Neurospora crassa B23L21.190 – Probable cytochrome b5

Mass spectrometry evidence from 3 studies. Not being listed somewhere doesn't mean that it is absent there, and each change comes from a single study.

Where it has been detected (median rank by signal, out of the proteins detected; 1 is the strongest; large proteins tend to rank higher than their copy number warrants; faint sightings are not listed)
• cultured cells  rank 650 of 3200 (2 studies, 630 to 670)
• mycelium  rank 1600 of 3600 (1 study)
• conidia  rank 2500 of 3600 (1 study)